== Soluble protein levels in human Kasumi-1 cells after 6 h of azacitidine versus vehicle ==

Azacitidine is a cytidine analogue used as a hypomethylating agent in myeloid malignancies. Once incorporated into DNA, it covalently traps DNA methyltransferase 1 (DNMT1), which is then degraded. Kasumi-1 acute myeloid leukaemia cells were treated for 6 hours with azacitidine or DMSO vehicle. The unheated 37 °C samples of a thermal proteome profiling (IMPRINTS-CETSA) experiment were compared.

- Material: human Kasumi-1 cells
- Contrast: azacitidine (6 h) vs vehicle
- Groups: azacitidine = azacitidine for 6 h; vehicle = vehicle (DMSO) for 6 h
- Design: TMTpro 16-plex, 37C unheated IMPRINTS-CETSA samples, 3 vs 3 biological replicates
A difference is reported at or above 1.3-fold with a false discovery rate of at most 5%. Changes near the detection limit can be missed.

Of 4171 proteins tested, none was higher and 2 lower in “azacitidine” than in “vehicle”.

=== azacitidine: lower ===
Gene	Accession	Name	Factor	q
DNMT1	P26358	DNA (cytosine-5)-methyltransferase 1	1.5x	0.0004
PCLAF	Q15004	PCNA-associated factor	1.3x	0.004

The decrease in DNMT1 is the expected on-target consequence of DNMT1 trapping and degradation by this drug class. PCLAF, a PCNA-associated protein linked to DNA replication, also decreases slightly.